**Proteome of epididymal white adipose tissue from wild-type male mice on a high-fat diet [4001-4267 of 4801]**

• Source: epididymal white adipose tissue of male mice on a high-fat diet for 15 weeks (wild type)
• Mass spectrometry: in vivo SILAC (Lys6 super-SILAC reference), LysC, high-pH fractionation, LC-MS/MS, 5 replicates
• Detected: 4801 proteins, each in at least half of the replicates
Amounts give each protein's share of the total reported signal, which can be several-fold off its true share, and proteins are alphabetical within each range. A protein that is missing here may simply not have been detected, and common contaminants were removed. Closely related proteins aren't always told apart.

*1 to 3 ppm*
• Aasdhppt (L-aminoadipate-semialdehyde dehydrogenase-phosphopantetheinyl transferase)
• Adamts5 (A disintegrin and metalloproteinase with thrombospondin motifs 5)
• Afg3l1 (Mitochondrial inner membrane m-AAA protease component AFG3L1)
• Ahctf1 (Protein ELYS)
• Aif1l (Allograft inflammatory factor 1-like)
• Akap4 (A-kinase anchor protein 4)
• Akr1c18 (Aldo-keto reductase family 1 member C18)
• Aldh1b1 (Aldehyde dehydrogenase X, mitochondrial)
• Alox15 (Polyunsaturated fatty acid lipoxygenase ALOX15)
• Alpl (Alkaline phosphatase, tissue-nonspecific isozyme)
• Amy1 (Alpha-amylase 1)
• Anapc1 (Anaphase-promoting complex subunit 1)
• Apaf1 (Apoptotic protease-activating factor 1)
• Arfrp1 (ADP-ribosylation factor-related protein 1)
• Arhgap10 (Rho GTPase-activating protein 10)
• Arhgap26 (Rho GTPase-activating protein 26)
• Atg4b (Cysteine protease ATG4B)
• Atp1a4 (Sodium/potassium-transporting ATPase subunit alpha-4)
• B4galt1 (Beta-1,4-galactosyltransferase 1)
• Bag4 (BAG family molecular chaperone regulator 4)
• Bcas3 (BCAS3 microtubule associated cell migration factor)
• Bccip (BRCA2 and CDKN1A-interacting protein)
• Bcl7b (B-cell CLL/lymphoma 7 protein family member B)
• Bltp3b (Bridge-like lipid transfer protein family member 3B)
• Brix1 (Ribosome biogenesis protein BRX1 homolog)
• C2cd2 (C2 domain-containing protein 2)
• Card9 (Caspase recruitment domain-containing protein 9)
• Casp12 (Caspase-12)
• Ccdc88a (Girdin)
• Ccz1 (Vacuolar fusion protein CCZ1 homolog)
• Cd180 (CD180 antigen)
• Cd82 (CD82 antigen)
• Cdc34 (Ubiquitin-conjugating enzyme E2 R1)
• Cdc37l1 (Hsp90 co-chaperone Cdc37-like 1)
• Cdc40 (Pre-mRNA-processing factor 17)
• Cdk11b (Cyclin-dependent kinase 11B)
• Chchd1 (Small ribosomal subunit protein mS37)
• Chkb (Choline/ethanolamine kinase)
• Chlsn (Cholesin)
• Clptm1 (Putative lipid scramblase CLPTM1)
• Cnot1 (CCR4-NOT transcription complex subunit 1)
• Cnot10 (CCR4-NOT transcription complex subunit 10)
• Cnot3 (CCR4-NOT transcription complex subunit 3)
• Cog6 (Conserved oligomeric Golgi complex subunit 6)
• Cpsf1 (Cleavage and polyadenylation specificity factor subunit 1)
• Cpsf3 (Cleavage and polyadenylation specificity factor subunit 3)
• Crbn (Protein cereblon)
• Crebbp (Histone lysine acetyltransferase CREBBP)
• Crocc (Rootletin)
• Crtc2 (CREB-regulated transcription coactivator 2)
• Ctdp1 (RNA polymerase II subunit A C-terminal domain phosphatase)
• Ctnnbl1 (Beta-catenin-like protein 1)
• Cyp27a1 (Sterol 26-hydroxylase, mitochondrial)
• Ddx50 (ATP-dependent RNA helicase DDX50)
• Dffa (DNA fragmentation factor subunit alpha)
• Dhx32 (Putative pre-mRNA-splicing factor ATP-dependent RNA helicase DHX32)
• Dip2b (Disco-interacting protein 2 homolog B)
• Dnajc1 (DnaJ homolog subfamily C member 1)
• Dnmt1 (DNA (cytosine-5)-methyltransferase 1)
• Dsp (Desmoplakin)
• Dus3l (tRNA-dihydrouridine(47) synthase [NAD(P)(+)]-like)
• Edc4 (Enhancer of mRNA-decapping protein 4)
• Eeig2/Eeig1 (EEIG family member 2)
• Egln1 (Egl nine homolog 1)
• Ei24 (Etoposide-induced protein 2.4)
• Eif2b1 (Translation initiation factor eIF2B subunit alpha)
• Elovl5 (Very long chain fatty acid elongase 5)
• Elp4 (Elongator complex protein 4)
• Endod1 (Endonuclease domain-containing 1 protein)
• Eng (Endoglin)
• Enpp3 (Ectonucleotide pyrophosphatase/phosphodiesterase family member 3)
• Enpp5 (Ectonucleotide pyrophosphatase/phosphodiesterase family member 5)
• Epb41l5 (Band 4.1-like protein 5)
• Exosc7 (Exosome complex exonuclease RRP42)
• Fam120c (Constitutive coactivator of PPAR-gamma-like protein 2)
• Fars2 (Phenylalanine--tRNA ligase, mitochondrial)
• Fbln1 (Fibulin-1)
• Fbln2 (Fibulin-2)
• Fgf2 (Fibroblast growth factor 2)
• Fig4 (Polyphosphoinositide phosphatase)
• Fndc3b (Fibronectin type III domain-containing protein 3B)
• Folr2 (Folate receptor beta)
• Frmd8 (FERM domain-containing protein 8)
• Gatb (Glutamyl-tRNA(Gln) amidotransferase subunit B, mitochondrial)
• Gcc1 (GRIP and coiled-coil domain-containing protein 1)
• Gnl1 (Guanine nucleotide-binding protein-like 1)
• Gpx8 (Probable glutathione peroxidase 8)
• Grb10 (Growth factor receptor-bound protein 10)
• Gsdmd (Gasdermin-D)
• Gtf2e2 (General transcription factor IIE subunit 2)
• Habp4 (Intracellular hyaluronan-binding protein 4)
• Hccs (Holocytochrome c-type synthase)
• Hdhd5 (Haloacid dehalogenase-like hydrolase domain-containing 5)
• Higd1a (HIG1 domain family member 1A, mitochondrial)
• Hm13 (Signal peptide peptidase)
• Hykk (Hydroxylysine kinase)
• Ifit2 (Interferon-induced protein with tetratricopeptide repeats 2)
• Igfals (Insulin-like growth factor-binding protein complex acid labile subunit)
• Iglc2/Iglc3 (Ig lambda-2 chain C region)
• Il6st (Interleukin-6 receptor subunit beta)
• Inip (SOSS complex subunit C)
• Irf2bpl (Probable E3 ubiquitin-protein ligase IRF2BPL)
• Irgm1 (Immunity-related GTPase family M protein 1)
• Itfg1 (T-cell immunomodulatory protein)
• Itm2b (Integral membrane protein 2B)
• Itpk1 (Inositol-tetrakisphosphate 1-kinase)
• Itprid2 (Protein ITPRID2)
• Khdrbs3 (KH domain-containing, RNA-binding, signal transduction-associated protein 3)
• Kin (DNA/RNA-binding protein KIN17)
• Klc2 (Kinesin light chain 2)
• Klhdc4 (Kelch domain-containing protein 4)
• Lacc1 (Purine nucleoside phosphorylase LACC1)
• Lcp2 (Lymphocyte cytosolic protein 2)
• Lemd2 (LEM domain-containing protein 2)
• Lin7a (Protein lin-7 homolog A)
• Lmf1 (Lipase maturation factor 1)
• Lrch1 (Leucine-rich repeat and calponin homology domain-containing protein 1)
• Lrrc8d (Volume-regulated anion channel subunit LRRC8D)
• Lsg1 (Large subunit GTPase 1 homolog)
• Lsm1 (U6 snRNA-associated Sm-like protein LSm1)
• Ly86 (Lymphocyte antigen 86)
• Map4k1 (Mitogen-activated protein kinase kinase kinase kinase 1)
• Mcm2 (DNA replication licensing factor MCM2)
• Mcm5 (DNA replication licensing factor MCM5)
• Mgmt (Methylated-DNA--protein-cysteine methyltransferase)
• Mlf1 (Myeloid leukemia factor 1)
• Mob2 (MOB kinase activator 2)
• Mogat1 (2-acylglycerol O-acyltransferase 1)
• Mras (Ras-related protein M-Ras)
• Mrpl28 (Large ribosomal subunit protein bL28m)
• Mrpl38 (Large ribosomal subunit protein mL38)
• Mrps34 (Small ribosomal subunit protein mS34)
• Mrto4 (mRNA turnover protein 4 homolog)
• Mta1 (Metastasis-associated protein MTA1)
• Mta3 (Metastasis-associated protein MTA3)
• Mtpap (Poly(A) RNA polymerase, mitochondrial)
• Mtrfr (Mitochondrial translation release factor in rescue)
• Mvb12a (Multivesicular body subunit 12A)
• Naprt (Nicotinate phosphoribosyltransferase)
• Nat10 (RNA cytidine acetyltransferase)
• Ncbp1 (Nuclear cap-binding protein subunit 1)
• Ncbp3 (Nuclear cap-binding protein subunit 3)
• Nck2 (Cytoplasmic protein NCK2)
• Ncstn (Nicastrin)
• Nelfb (Negative elongation factor B)
• Nin (Ninein)
• Nmes1 (Normal mucosa of esophagus-specific gene 1 protein)
• Nos1ap (Carboxyl-terminal PDZ ligand of neuronal nitric oxide synthase protein)
• Ntaq1 (Protein N-terminal glutamine amidohydrolase)
• Nup107 (Nuclear pore complex protein Nup107)
• Nup35 (Nucleoporin NUP35)
• Nup88 (Nuclear pore complex protein Nup88)
• Osgep (tRNA N6-adenosine threonylcarbamoyltransferase)
• Oxct2a/Oxct2b (Succinyl-CoA:3-ketoacid coenzyme A transferase 2A, mitochondrial)
• P4ha2 (Prolyl 4-hydroxylase subunit alpha-2)
• Pank3 (Pantothenate kinase 3)
• Parn (Poly(A)-specific ribonuclease PARN)
• Pdp1 ([Pyruvate dehydrogenase [acetyl-transferring]]-phosphatase 1, mitochondrial)
• Pdzk1 (Na(+)/H(+) exchange regulatory cofactor NHE-RF3)
• Peak1 (Inactive tyrosine-protein kinase PEAK1)
• Pes1 (Pescadillo homolog)
• Pex11a (Peroxisomal membrane protein 11A)
• Pgk2 (Phosphoglycerate kinase 2)
• Phax (Phosphorylated adapter RNA export protein)
• Phkb (Phosphorylase b kinase regulatory subunit beta)
• Pi4k2a (Phosphatidylinositol 4-kinase type 2-alpha)
• Pik3ap1 (Phosphoinositide 3-kinase adapter protein 1)
• Pla2g12a (Group XIIA secretory phospholipase A2)
• Pla2g4a (Cytosolic phospholipase A2)
• Plxdc2 (Plexin domain-containing protein 2)
• Pmm1 (Phosphomannomutase 1)
• Polb (DNA polymerase beta)
• Polr2c (DNA-directed RNA polymerase II subunit RPB3)
• Polr2g (DNA-directed RNA polymerase II subunit RPB7)
• Pomp (Proteasome maturation protein)
• Ppil1 (Peptidyl-prolyl cis-trans isomerase-like 1)
• Ppil4 (Peptidyl-prolyl cis-trans isomerase-like 4)
• Ppwd1 (Peptidylprolyl isomerase domain and WD repeat-containing protein 1)
• Prkci (Protein kinase C iota type)
• Prkg1 (cGMP-dependent protein kinase 1)
• Ptp4a2 (Protein tyrosine phosphatase type IVA 2)
• Ptpn9 (Tyrosine-protein phosphatase non-receptor type 9)
• Q91WE4 (UPF0729 protein C18orf32 homolog)
• Qrich1 (Transcriptional regulator QRICH1)
• Rab23 (Ras-related protein Rab-23)
• Rb1cc1 (RB1-inducible coiled-coil protein 1)
• Rbm26 (RNA-binding protein 26)
• Rcn3 (Reticulocalbin-3)
• Rer1 (Protein RER1)
• Rftn1 (Raftlin)
• Rgn (Regucalcin)
• Ripk2/Camk4 (Receptor-interacting serine/threonine-protein kinase 2)
• Rit1 (GTP-binding protein Rit1)
• Rmc1 (Regulator of MON1-CCZ1 complex)
• Rnf40 (E3 ubiquitin-protein ligase BRE1B)
• Rnf7 (RING-box protein 2)
• Rptor (Regulatory-associated protein of mTOR)
• Rufy3 (Protein RUFY3)
• Scamp3 (Secretory carrier-associated membrane protein 3)
• Sco2 (Protein SCO2 homolog, mitochondrial)
• Serpinb5 (Serpin B5)
• Sh3bgr (SH3 domain-binding glutamic acid-rich protein)
• Sirpa (Tyrosine-protein phosphatase non-receptor type substrate 1)
• Sirt5 (NAD-dependent protein deacylase sirtuin-5, mitochondrial)
• Slc12a4/Slc12a6 (Solute carrier family 12 member 4)
• Slc1a3 (Excitatory amino acid transporter 1)
• Slc25a13 (Electrogenic aspartate/glutamate antiporter SLC25A13, mitochondrial)
• Slc27a4 (Long-chain fatty acid transport protein 4)
• Slc44a1 (Choline transporter-like protein 1)
• Slco2b1 (Solute carrier organic anion transporter family member 2B1)
• Smad2 (Mothers against decapentaplegic homolog 2)
• Smc4 (Structural maintenance of chromosomes protein 4)
• Smcr8 (Guanine nucleotide exchange protein SMCR8)
• Sms (Spermine synthase)
• Snrnp27 (U4/U6.U5 small nuclear ribonucleoprotein 27 kDa protein)
• Sorl1 (Sortilin-related receptor)
• Sp110 (Sp110 nuclear body protein)
• Spast (Spastin)
• Srek1 (Splicing regulatory glutamine/lysine-rich protein 1)
• Stxbp5 (Syntaxin-binding protein 5)
• Suds3 (Sin3 histone deacetylase corepressor complex component SDS3)
• Sugct (Succinyl-CoA:glutarate CoA-transferase)
• Sult1e1 (Sulfotransferase 1E1)
• Syf2 (Pre-mRNA-splicing factor SYF2)
• Sympk (Symplekin)
• Syp (Synaptophysin)
• Tacc2 (Transforming acidic coiled-coil-containing protein 2)
• Tbc1d15 (TBC1 domain family member 15)
• Tcf25 (Ribosome quality control complex subunit TCF25)
• Tex2 (Testis-expressed protein 2)
• Thoc1 (THO complex subunit 1)
• Timm29 (Mitochondrial import inner membrane translocase subunit Tim29)
• Tlcd2 (TLC domain-containing protein 2)
• Tle3 (Transducin-like enhancer protein 3)
• Tmem9b/Tmem9 (Transmembrane protein 9B)
• Tnip1 (TNFAIP3-interacting protein 1)
• Tnnt2 (Troponin T, cardiac muscle)
• Tor1a (Torsin-1A)
• Tp53bp1 (TP53-binding protein 1)
• Tpk1 (Thiamine pyrophosphokinase 1)
• Trappc2 (Trafficking protein particle complex subunit 2)
• Trim21 (E3 ubiquitin-protein ligase TRIM21)
• Trim3 (Tripartite motif-containing protein 3)
• Trip4 (Activating signal cointegrator 1)
• Ttc33 (Tetratricopeptide repeat protein 33)
• Ttc5 (Tetratricopeptide repeat protein 5)
• Ttpal (Alpha-tocopherol transfer protein-like)
• Tuba8 (Tubulin alpha-8 chain)
• Tubb3 (Tubulin beta-3 chain)
• Tubb4a (Tubulin beta-4A chain)
• Ubap1 (Ubiquitin-associated protein 1)
• Ube2f (NEDD8-conjugating enzyme UBE2F)
• Ube2q1 (Ubiquitin-conjugating enzyme E2 Q1)
• Ubp1 (Upstream-binding protein 1)
• Ubr7 (Putative E3 ubiquitin-protein ligase UBR7)
• Ucp3 (Putative mitochondrial transporter UCP3)
• Uqcc5 (Ubiquinol-cytochrome c reductase complex assembly factor 5)
• Uri1 (Unconventional prefoldin RPB5 interactor)
• Usp39 (Ubiquitin carboxyl-terminal hydrolase 39)
• Vps4a (Vacuolar protein sorting-associated protein 4A)
• Vps52 (Vacuolar protein sorting-associated protein 52 homolog)
• Wdr12 (Ribosome biogenesis protein WDR12)
• Wwc2 (Protein WWC2)
• Xpa (DNA repair protein complementing XP-A cells homolog)
• Zc3h14 (Zinc finger CCCH domain-containing protein 14)
• Zfyve1 (Zinc finger FYVE domain-containing protein 1)
• Znf598 (E3 ubiquitin-protein ligase ZNF598)